PE 16:0_20:4

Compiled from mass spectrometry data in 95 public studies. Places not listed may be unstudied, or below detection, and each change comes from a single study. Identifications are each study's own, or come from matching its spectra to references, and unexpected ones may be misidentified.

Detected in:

• blood plasma (Homo sapiens)  11 studies
• liver (Mus musculus)  9 studies
• blood plasma (Mus musculus)  7 studies
• heart (Mus musculus)  4 studies
• MIA PaCa-2 cells (Homo sapiens)  3 studies
• blood serum (Homo sapiens)  2 studies
• A549 cells (Homo sapiens)  2 studies
• left ventricle (Homo sapiens)  2 studies
• MDA-MB-231 cells (Homo sapiens)  2 studies
• PANC-1 cells (Homo sapiens)  2 studies
• Hep3B cells (Homo sapiens)  2 studies
• brain (Mus musculus)  2 studies
• ear skin (Mus musculus)  2 studies
• feces (Mus musculus)  2 studies
• bone marrow-derived macrophages (Mus musculus)  2 studies
• blood serum (Mus musculus)  2 studies
• CD8+ T cells (Mus musculus)  2 studies
• right ventricle (Ovis aries)  2 studies
• 1771 cells (Canis lupus familiaris)  1 study
• 17CM98 cells (Canis lupus familiaris)  1 study
• Abram cells (Canis lupus familiaris)  1 study
• Angus cells (Canis lupus familiaris)  1 study
• Bliley cells (Canis lupus familiaris)  1 study
• C2 cells (Canis lupus familiaris)  1 study
• CML10C2 cells (Canis lupus familiaris)  1 study
• CML6M cells (Canis lupus familiaris)  1 study
• CMT12 cells (Canis lupus familiaris)  1 study
• CMT27 cells (Canis lupus familiaris)  1 study
• CTAC cells (Canis lupus familiaris)  1 study
• Cindy-HSA cells (Canis lupus familiaris)  1 study
• D17 cells (Canis lupus familiaris)  1 study
• DH82 cells (Canis lupus familiaris)  1 study
• Den-HSA cells (Canis lupus familiaris)  1 study
• Gracie cells (Canis lupus familiaris)  1 study
• HMPOS cells (Canis lupus familiaris)  1 study
• Jones cells (Canis lupus familiaris)  1 study
• Kinsey cells (Canis lupus familiaris)  1 study
• McKinley cells (Canis lupus familiaris)  1 study
• Moresco cells (Canis lupus familiaris)  1 study
• Nike cells (Canis lupus familiaris)  1 study
• OS24 cells (Canis lupus familiaris)  1 study
• OSA8 cells (Canis lupus familiaris)  1 study
• PARKS cells (Canis lupus familiaris)  1 study
• SB cells (Canis lupus familiaris)  1 study
• STSA-1 cells (Canis lupus familiaris)  1 study
• Tyler1 cells (Canis lupus familiaris)  1 study
• Tyler2 cells (Canis lupus familiaris)  1 study
• Yamane cells (Canis lupus familiaris)  1 study
• skeletal muscle (Danio rerio)  1 study
• whole body (Haemonchus contortus)  1 study
• HEK293 cells (Homo sapiens)  1 study
• dried blood spots (Homo sapiens)  1 study
• iPSC-derived cardiomyocytes (Homo sapiens)  1 study
• tongue (Homo sapiens)  1 study
• dedifferentiated liposarcoma cells (Homo sapiens)  1 study
• breast milk (Homo sapiens)  1 study
• subcutaneous adipose tissue (Homo sapiens)  1 study
• visceral adipose tissue (Homo sapiens)  1 study
• A375 cells (Homo sapiens)  1 study
• A549 cells (Homo sapiens with Rickettsia parkeri)  1 study
• feces (Homo sapiens)  1 study
• umbilical cord blood plasma (Homo sapiens)  1 study
• HCT116 spheroids (Homo sapiens)  1 study
• HT-29 spheroids (Homo sapiens)  1 study
• aortic valve (Homo sapiens)  1 study
• U2OS cells (Homo sapiens)  1 study
• MCF-7 cells (Homo sapiens)  1 study
• T-47D cells (Homo sapiens)  1 study
• subcutaneous adipocytes (Homo sapiens)  1 study
• blood (Homo sapiens)  1 study
• RCC4 cells (Homo sapiens)  1 study
• dorsolateral prefrontal cortex (Homo sapiens)  1 study
• HT-1080 cells (Homo sapiens)  1 study
• adipocyte spheroids (Homo sapiens)  1 study
• glioblastoma stem cells (Homo sapiens)  1 study
• MCF10A cells (Homo sapiens)  1 study
• white adipose tissue (Homo sapiens)  1 study
• brain (Mesocricetus auratus)  1 study
• C2C12 cells (Mus musculus)  1 study
• adrenal gland (Mus musculus)  1 study
• brown adipose tissue (Mus musculus)  1 study
• eye (Mus musculus)  1 study
• kidney (Mus musculus)  1 study
• skeletal muscle (Mus musculus)  1 study
• small intestine (Mus musculus)  1 study
• testis (Mus musculus)  1 study
• white adipose tissue (Mus musculus)  1 study
• cecal contents (Mus musculus)  1 study
• cecal contents (Mus musculus with Clostridioides difficile)  1 study
• retina (Mus musculus)  1 study
• embryonic fibroblasts (Mus musculus)  1 study
• lung airways (Mus musculus)  1 study
• lung (Mus musculus)  1 study
• lung (Mus musculus with Mycobacterium tuberculosis)  1 study
• adipose tissue (Mus musculus)  1 study
• inguinal adipose tissue (Mus musculus)  1 study
• perigonadal adipose tissue (Mus musculus)  1 study
• KPC cells (Mus musculus)  1 study
• tumor allograft (Mus musculus)  1 study
• bone marrow myeloid cells (Mus musculus)  1 study
• heart ventricle (Mus musculus)  1 study
• liver tumor (Mus musculus)  1 study
• white adipose tissue (Myotis lucifugus)  1 study
• blood serum (Rattus norvegicus)  1 study
• blood plasma (Rattus norvegicus)  1 study
• hippocampus (Rattus norvegicus)  1 study
• gastrocnemius muscle (Rattus norvegicus)  1 study
• heart (Rattus norvegicus)  1 study
• kidney (Rattus norvegicus)  1 study
• lung (Rattus norvegicus)  1 study
• liver (Rattus norvegicus)  1 study
• brown adipose tissue (Rattus norvegicus)  1 study
• white adipose tissue (Rattus norvegicus)  1 study
• optic chiasm (Xenopus laevis)  1 study
• optic tectum (Xenopus laevis)  1 study

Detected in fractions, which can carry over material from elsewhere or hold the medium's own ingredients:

• skeletal muscle, mitochondria (Homo sapiens)  1 study
• endothelial cells, extracellular vesicles (Mus musculus)  1 study
• heart, mitochondria (Mus musculus)  1 study
• skeletal muscle, mitochondria (Mus musculus)  1 study
• blood plasma, lipoprotein fractions (Mus musculus)  1 study
• kidney cortex, mitochondria (Rattus norvegicus)  1 study

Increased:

• SCD inhibitor CAY10566 vs vehicle, both on low oleic acid diet [blood plasma of B16F10 melanoma-bearing C57BL/6 mice]: 1.9× (n=6)
• acetylated LDL preload vs untreated [bone marrow-derived macrophages from male C57BL/6J mice]: 2.9× (n=4)
• TLR2 ligand (48 h) vs untreated [bone marrow-derived macrophages from male C57BL/6J mice]: 3.1× (n=4)
• TLR4 ligand (48 h) vs untreated [bone marrow-derived macrophages from male C57BL/6J mice]: 2× (n=4)
• TLR7 ligand (48 h) vs untreated [bone marrow-derived macrophages from male C57BL/6J mice]: 3.8× (n=4); this study has 4 more such comparisons
• TLR2 ligand (24 h) vs untreated [bone marrow-derived macrophages differentiated in culture from C57BL/6J mice]: 2× (n=4)
• TLR7 ligand (24 h) vs untreated [bone marrow-derived macrophages differentiated in culture from C57BL/6J mice]: 2.7× (n=4)
• TLR9 ligand (24 h) vs untreated [bone marrow-derived macrophages differentiated in culture from C57BL/6J mice]: 2.3× (n=4)
• TLR2 ligand (48 h) vs untreated [bone marrow-derived macrophages differentiated in culture from C57BL/6J mice]: 3.7× (n=4); this study has 3 more such comparisons
• TLR2 ligand (48 h) vs untreated, wild type [bone marrow-derived macrophages from C57BL/6J mice]: 3.5× (n=4)
• TLR4 ligand (48 h) vs untreated, wild type [bone marrow-derived macrophages from C57BL/6J mice]: 2.9× (n=4)
• TLR2 ligand (48 h) vs untreated, TRIF knockout [bone marrow-derived macrophages from C57BL/6J mice]: 3.3× (n=4)
• TLR3 ligand (48 h) vs untreated, TRIF knockout [bone marrow-derived macrophages from C57BL/6J mice]: 3.5× (n=4)
• TLR4 ligand (48 h) vs untreated, TRIF knockout [bone marrow-derived macrophages from C57BL/6J mice]: 3× (n=3)
• TLR2 ligand (48 h) vs untreated [bone marrow-derived macrophages from C57BL/6J mice]: 3.1× (n=4)
• TLR4 ligand (48 h) vs untreated [bone marrow-derived macrophages from C57BL/6J mice]: 3.5× (n=4)
• TLR7 ligand (48 h) vs untreated [bone marrow-derived macrophages from C57BL/6J mice]: 3.5× (n=4)
• TLR9 ligand (48 h) vs untreated [bone marrow-derived macrophages from C57BL/6J mice]: 2.9× (n=4)
• TLR4 ligand (48 h) vs untreated, in MyD88 knockout [bone marrow-derived macrophages from C57BL/6J mice]: 3.1× (n=4)
• interferon-beta vs untreated [bone marrow-derived macrophages from C57BL/6J mice, wild-type]: 2× (n=4)
• interferon-gamma vs untreated [bone marrow-derived macrophages from C57BL/6J mice, wild-type]: 1.7× (n=4)
• TLR4 ligand vs untreated [bone marrow-derived macrophages from C57BL/6J mice, wild-type]: 3.9× (n=4)
• TLR4 ligand plus interferon-gamma vs untreated [bone marrow-derived macrophages from C57BL/6J mice, wild-type]: 4.3× (n=4); this study has 3 more such comparisons
• 3 months after delivery vs at delivery [breast milk of lactating women]: 2.8× (n=44)
• phosphoethanolamine (1 day) vs control medium [activated OT-I CD8+ T cells from mice expanded in culture]: 2.2× (n=5)
• Spade vs wild type at 10 weeks [ear skin of mice at 10 weeks of age]: 1.8× (n=3)
• dilated cardiomyopathy vs non-transgenic, both on standard chow [ventricles of 26-week-old female mice]: 1.7× (n=8)
• 12 weeks after Mycobacterium tuberculosis infection vs uninfected [lung of adult female BALB/c mice]: 1.6× (n=5)
• omega-6/omega-3 ratio 10:1 vs 1:1 supplementation, in wild-type cells [human MCF-10A mammary epithelial cells]: 2.1× (n=5)
• omega-6/omega-3 ratio 10:1 vs 1:1 supplementation, in PIK3CA H1047R/+ cells [human MCF-10A mammary epithelial cells]: 1.9× (n=5)
• giredestrant (14 days) vs DMSO [human MCF-7 breast cancer cells]: 1.8× (n=4)
• giredestrant (1 nM, 7 days) vs DMSO [human T-47D breast cancer cells]: 1.8× (n=4)
• palbociclib (200 nM, 7 days) vs DMSO [human T-47D breast cancer cells]: 1.7× (n=4)
• giredestrant plus palbociclib (7 days) vs DMSO [human T-47D breast cancer cells]: 2.7× (n=4)
• oral squamous cell carcinoma vs healthy contralateral tongue tissue [tongue epithelial tissue of oral cancer patients]: 2.3× (n=10)

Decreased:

• ranolazine vs no ranolazine, in vemurafenib-resistant cells [human A375 melanoma cells]: 2× (n=4)
• Fads2 knockout vs wild type [adrenal gland of 8-10 week old male C57BL/6J mice]: 3.8× (n=3)
• alkylglycerol diet vs standard chow, in non-transgenic mice [blood plasma of 26-week-old female mice]: 1.6× (n=11)
• alkylglycerol diet vs standard chow, in dilated cardiomyopathy [blood plasma of 26-week-old male mice]: 1.5× (n=8)
• LPS plus IFNγ vs untreated [bone marrow-derived macrophages from mice]: 1.9× (n=4)
• Fads2 knockout vs wild type [brain of 8-10 week old male C57BL/6J mice]: 2.2× (n=3)
• Fads2 knockout vs wild type [brown adipose tissue of 8-10 week old male C57BL/6J mice]: 2.3× (n=3)
• Fads2 knockout vs wild type [ear skin of 8-10 week old male C57BL/6J mice]: 3.4× (n=3)
• Fads2 knockout vs wild type [eye of 8-10 week old male C57BL/6J mice]: 3.5× (n=3)
• CMPD1 (25 µM, 14 days) persister cells vs untreated parent cells [human RKI1 patient-derived glioblastoma stem cells]: 2.3× (n=3)
• oleic acid (24 h) vs basal medium, in wild-type PNPLA3 cells [human Hep3B cells expressing wild-type PNPLA3]: 1.8× (n=12)
• oleic acid (24 h) vs basal medium, in PNPLA3(I148M) cells [human Hep3B cells expressing PNPLA3(I148M)]: 1.7× (n=12)
• Fads2 knockout vs wild type [kidney of 8-10 week old male C57BL/6J mice]: 1.8× (n=3)
• Fads2 knockout vs wild type [liver of 8-10 week old male C57BL/6J mice]: 4× (n=3)
• chronic 10% CCl4 vs olive oil control [liver of adult male mice]: 1.8× (n=6)
• acute 5% CCl4 vs olive oil control [liver of adult male mice]: 1.5× (n=6)
• 10 µM complex 1 (2 h) vs DMSO [human MDA-MB-231 breast cancer cells]: 1.7× (n=3)
• 3 µM complex 2 (2 h) vs DMSO [human MDA-MB-231 breast cancer cells]: 1.5× (n=3)
• gemcitabine-resistant vs control [human MiaPaCa2 pancreatic cancer cells]: 2× (n=3)
• Fads2 knockout vs wild type [skeletal muscle of 8-10 week old male C57BL/6J mice]: 2.3× (n=3)
• Fads2 knockout vs wild type [small intestine of 8-10 week old male C57BL/6J mice]: 6.6× (n=3)
• 3 days after induction of differentiation vs preadipocytes [primary human subcutaneous white preadipocytes expanded in culture and differentiated into adipocytes]: 2.2× (n=3)
• Fads2 knockout vs wild type [testis of 8-10 week old male C57BL/6J mice]: 2.7× (n=3)
• Fads2 knockout vs wild type [white adipose tissue of 8-10 week old male C57BL/6J mice]: 3.3× (n=3)